# Homo sapiens Zinc finger protein 384 (ZNF384) (entries 1 to 164 of 328)

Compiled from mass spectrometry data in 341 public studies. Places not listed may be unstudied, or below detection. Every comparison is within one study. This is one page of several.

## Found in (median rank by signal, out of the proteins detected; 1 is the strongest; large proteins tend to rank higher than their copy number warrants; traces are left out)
• D283 Med cells [rank 1200 of 9600 (1 study)]
• skin tumor [rank 1400 of 6500 (1 study)]
• HFE cells [rank 890 of 1700 (1 study)]
• ES-2 cells [rank 1600 of 4800 (1 study)]
• MD55A3 cells [rank 2400 of 7700 (1 study)]
• prostate cancer organoids [rank 2400 of 7100 (1 study)]
• PEO1 cells [rank 2300 of 6300 (1 study)]
• BT-20 cells [rank 2800 of 8100 (1 study)]
• iPSC-derived neurons [rank 2700 of 7500 (2 studies, 2300 to 3200)]
• 2102Ep cells [rank 1800 of 3200 (1 study)]
• CD34+ hematopoietic stem/progenitor cells [rank 2700 of 7000 (1 study)]
• embryoid bodies [rank 3200 of 9500 (1 study)]
• OV231 cells [rank 2800 of 7200 (1 study)]
• IGROV1 cells [rank 2400 of 5200 (1 study)]
• OCI-AML3 cells [rank 2200 of 4300 (1 study)]
• HK-2 cells (Homo sapiens with Severe acute respiratory syndrome coronavirus 2) [rank 2200 of 4300 (1 study)]
• naive T cells [rank 2500 of 5400 (1 study)]
• NIH:OVCAR-3 cells [rank 2400 of 4900 (1 study)]
• CD4+ T cells [rank 3000 of 7700 (2 studies, 2200 to 3700)]
• A2780 cells [rank 2400 of 4900 (1 study)]
• BxPC-3 cells [rank 2000 of 3400 (2 studies)]
• patient-derived glioblastoma cells [rank 2200 of 4100 (1 study)]
• diffuse intrinsic pontine glioma cells [rank 1800 of 2600 (1 study)]
• low-grade serous ovarian carcinoma cell lines [rank 2600 of 5500 (1 study)]
• neural progenitor cells [rank 2900 of 6700 (2 studies, 2200 to 3500)]
• Merkel cell carcinoma xenograft tumor (Homo sapiens with Mus musculus) [rank 3600 of 11000 (1 study)]
• LS180 cells [rank 3700 of 11000 (1 study)]
• SNU-C5 cells (Homo sapiens with Escherichia coli) [rank 3400 of 9100 (1 study)]
• iPSC-derived cardiomyocytes [rank 3300 of 8600 (2 studies, 2600 to 4100)]
• iPSC-derived midbrain progenitor cells [rank 2900 of 6700 (1 study)]
• OVSAHO cells [rank 2500 of 5000 (1 study)]
• Flp-In T-REx 293 cells [rank 3300 of 8300 (1 study)]
• regulatory T cells [rank 2000 of 3100 (1 study)]
• MOLT-4 cells [rank 2800 of 5600 (2 studies, 2100 to 3400)]
• HCCLM3 cells [rank 2800 of 5800 (1 study)]
• acute myeloid leukemia cells [rank 2400 of 4300 (1 study)]
• ARPE-19 cells [rank 3400 of 8300 (1 study)]
• spleen [rank 2100 of 3200 (1 study)]
• SW480 cells [rank 3500 of 8500 (3 studies, 2900 to 5500)]
• CaOV3 cells [rank 2700 of 5000 (1 study)]
• JHOC-5 cells [rank 3100 of 6900 (2 studies, 2100 to 4100)]
• KMS-34 cells [rank 2600 of 4700 (1 study)]
• neutrophils [rank 2100 of 3000 (1 study)]
• MEL202 R625G-DEG cells [rank 3400 of 7900 (1 study)]
• cancer cell lines [rank 3200 of 6900 (2 studies, 2800 to 3500)]
• induced regulatory T cells [rank 2300 of 3500 (1 study)]
• Caco-2 cells [rank 2400 of 4000 (2 studies, 1500 to 3400)]
• mammary epithelial and breast cancer cell lines [rank 2500 of 4300 (1 study)]
• RD cells [rank 3400 of 7700 (2 studies, 1600 to 5200)]
• SW620 cells [rank 3400 of 7900 (1 study)]
• induced neurons [rank 3500 of 8100 (2 studies, 2600 to 4500)]
• 22Rv1 cells [rank 2800 of 5100 (1 study)]
• T-ALL cells [rank 3400 of 7500 (1 study)]
• neurons [rank 3000 of 5800 (1 study)]
• peripheral blood AML blasts [rank 2900 of 5500 (1 study)]
• SNU-C5 cells [rank 3500 of 8000 (1 study)]
• TIG-3 cells [rank 3300 of 6700 (1 study)]
• AC16 cells (Homo sapiens with Severe acute respiratory syndrome coronavirus 2) [rank 2600 of 4400 (1 study)]
• bone marrow plasma cells [rank 2500 of 3900 (1 study)]
• MelJuso cells [rank 2300 of 3400 (1 study)]
• KYSE-270 cells [rank 3600 of 8300 (1 study)]
• A549 cells (Homo sapiens with Influenza A virus) [rank 3800 of 8800 (2 studies, 3000 to 4600)]
• NALM-6 cells [rank 3600 of 8100 (1 study)]
• colon cancer cells [rank 3200 of 6100 (1 study)]
• RH36 cells [rank 2600 of 4300 (1 study)]
• HSMM-C3 cells [rank 2600 of 4100 (1 study)]
• 1321N1 cells [rank 4200 of 11000 (1 study)]
• HEK293T cells (Homo sapiens with Severe acute respiratory syndrome coronavirus 2) [rank 3000 of 5200 (1 study)]
• activated CD4+ T cells [rank 2400 of 3400 (1 study)]
• HEK293 cells [rank 3500 of 7100 (21 studies, middle half 3100 to 4400)]
• HUVEC-CS cells [rank 3200 of 5900 (1 study)]
• QBI-293 cells [rank 3400 of 7000 (1 study)]
• SK-N-SH cells (Homo sapiens with Severe acute respiratory syndrome coronavirus 2) [rank 2800 of 4600 (1 study)]
• K029A cells [rank 3300 of 6300 (1 study)]
• T cells [rank 2600 of 4000 (1 study)]
• 451Lu cells [rank 2600 of 4000 (1 study)]
• OVCAR-8 cells [rank 3200 of 6000 (1 study)]
• double-positive cells [rank 3200 of 5800 (1 study)]
• EBC-1 cells [rank 3500 of 7100 (1 study)]
• VCaP cells [rank 3500 of 7100 (1 study)]
• HEK293T cells [rank 3400 of 6400 (16 studies, middle half 2700 to 4300)]
• peripheral blood leukemia cells [rank 3200 of 5600 (3 studies, 3000 to 3200)]
• KURAMOCHI cells [rank 3000 of 5100 (1 study)]
• T-REx-293 cells [rank 4000 of 8900 (1 study)]
• SCaBER cells [rank 3100 of 5400 (1 study)]
• peripheral blood mononuclear cells [rank 3400 of 6300 (1 study)]
• THP-1 cells [rank 3400 of 6100 (3 studies, 2200 to 4200)]
• KBM-7 cells [rank 3700 of 7500 (1 study)]
• PANC-1 cells [rank 4000 of 8600 (1 study)]
• fibroblasts (Homo sapiens with Murine respirovirus) [rank 3700 of 7300 (1 study)]
• A549 cells (Homo sapiens with Human adenovirus C serotype 5) [rank 3200 of 5600 (1 study)]
• HCT116 cells [rank 3500 of 6700 (12 studies, middle half 2900 to 4300)]
• MOLM-13 cells [rank 3500 of 6600 (2 studies, 2400 to 4700)]
• SK-N-BE(2) cells (Homo sapiens with Human alphaherpesvirus 3) [rank 3300 of 5600 (1 study)]
• NCI-H660 cells [rank 4200 of 9500 (1 study)]
• breast tumor [rank 3000 of 4600 (1 study)]
• CD4+CCR6+ T cells [rank 3100 of 5000 (1 study)]
• A375 cells [rank 3500 of 6200 (8 studies, middle half 3000 to 3700)]
• ERα-CALUX cells [rank 3000 of 4700 (1 study)]
• THP-1 cells (Homo sapiens with Semliki Forest virus) [rank 3100 of 4900 (1 study)]
• Hep3B2.1-7 cells [rank 3600 of 6600 (1 study)]
• LS1034 cells [rank 3900 of 7900 (1 study)]
• Ishikawa cells [rank 3200 of 5400 (2 studies, 1900 to 4600)]
• TT cells [rank 4000 of 8100 (1 study)]
• SU.86.86 cells [rank 4000 of 7900 (1 study)]
• PL-21 cells [rank 3400 of 5700 (1 study)]
• fibroblasts [rank 3900 of 7500 (2 studies, 3800 to 4000)]
• induced pluripotent stem cells [rank 4000 of 8000 (8 studies, middle half 3600 to 4700)]
• RKO cells [rank 3800 of 7000 (3 studies, 2800 to 4400)]
• SK-N-BE(2) cells [rank 3400 of 5600 (1 study)]
• JJN-3 cells [rank 4200 of 8400 (1 study)]
• Ramos cells [rank 3400 of 5500 (2 studies, 3000 to 3700)]
• RC-K8 cells [rank 4000 of 7800 (1 study)]
• memory T cells [rank 3400 of 5500 (1 study)]
• proximal tubular epithelial cells [rank 3600 of 6400 (1 study)]
• CD8+ CAR-T cells [rank 3700 of 6400 (1 study)]
• gastric cancer cell lines [rank 4000 of 7500 (1 study)]
• MDA-MB-468 cells [rank 4800 of 11000 (1 study)]
• cortical organoids [rank 3600 of 6100 (1 study)]
• UM-UC-3 cells [rank 3400 of 5200 (1 study)]
• iPSC-derived cardiac cells [rank 3900 of 6800 (1 study)]
• articular chondrocytes [rank 4000 of 7200 (1 study)]
• placenta barrier model [rank 3900 of 7000 (1 study)]
• HT-1080 cells [rank 4300 of 8200 (3 studies, 2900 to 6000)]
• hESC-derived organoids [rank 4000 of 7200 (1 study)]
• BT-549 cells [rank 4100 of 7500 (1 study)]
• GP2d cells [rank 3700 of 6200 (1 study)]
• Jurkat cells [rank 4100 of 7500 (6 studies, 3500 to 4700)]
• SH-SY5Y cells [rank 4300 of 8000 (8 studies, middle half 4000 to 4700)]
• mesenchymal stem cells [rank 4100 of 7200 (2 studies, 3600 to 4500)]
• U-87 MG cells [rank 4300 of 7900 (2 studies, 3800 to 4700)]
• blood neutrophils [rank 3400 of 5000 (1 study)]
• pluripotent stem cells [rank 3600 of 5600 (1 study)]
• brain organoids (Homo sapiens with Oropouche virus) [rank 3500 of 5200 (1 study)]
• A549-ACE2 cells [rank 3600 of 5700 (1 study)]
• MEG-01 cells [rank 4100 of 7300 (2 studies, 3900 to 4400)]
• glioma stem cells [rank 4500 of 8500 (2 studies, 3900 to 5000)]
• A549-ACE2 cells (Homo sapiens with Severe acute respiratory syndrome coronavirus 2) [rank 3700 of 5700 (1 study)]
• SK-MEL-147 cells [rank 4400 of 8000 (1 study)]
• Capan-2 cells [rank 3400 of 4900 (1 study)]
• U2OS cells [rank 4200 of 7400 (9 studies, middle half 2800 to 5100)]
• ovarian tumor [rank 4400 of 8100 (2 studies, 3200 to 5600)]
• medulloblastoma [rank 4300 of 7700 (2 studies, 4100 to 4500)]
• JeKo-1 cells [rank 3700 of 5500 (1 study)]
• cervical squamous cell carcinoma cells [rank 4000 of 6300 (1 study)]
• medulloblastoma tumor [rank 4500 of 8300 (1 study)]
• cerebral organoids [rank 4200 of 7200 (4 studies, 3400 to 5200)]
• A549-hACE2 cells (Homo sapiens with Severe acute respiratory syndrome coronavirus 2) [rank 4100 of 6700 (1 study)]
• giant cell tumor of bone cells [rank 4200 of 7000 (1 study)]
• A549-hACE2 cells [rank 4100 of 6700 (1 study)]
• lentoid bodies [rank 4700 of 8700 (1 study)]
• kidney [rank 4000 of 6400 (1 study)]
• OCI-Ly1 cells [rank 4500 of 7900 (1 study)]
• head and neck squamous cell carcinoma tumor [rank 4900 of 9200 (1 study)]
• HCT-15 cells [rank 3900 of 5900 (2 studies, 3600 to 4200)]
• SNU-423 cells [rank 4100 of 6600 (1 study)]
• A549-ACE2 cells (Homo sapiens with Severe acute respiratory syndrome-related coronavirus) [rank 3900 of 5700 (1 study)]
• Huh7 cells [rank 4400 of 7400 (7 studies, 2700 to 6300)]
• Huh7 cells (Homo sapiens with Severe acute respiratory syndrome coronavirus 2) [rank 3900 of 5900 (2 studies, 2700 to 5100)]
• MV4-11 cells [rank 4300 of 7000 (4 studies, 4100 to 4800)]
• SW1463 cells [rank 4800 of 8600 (1 study)]
• K562 cells [rank 4400 of 7500 (7 studies, 3100 to 5500)]
• mobilized peripheral blood CD34+ cells [rank 4700 of 8300 (1 study)]
• MDA-MB-231 cells [rank 4400 of 7500 (6 studies, 3400 to 5100)]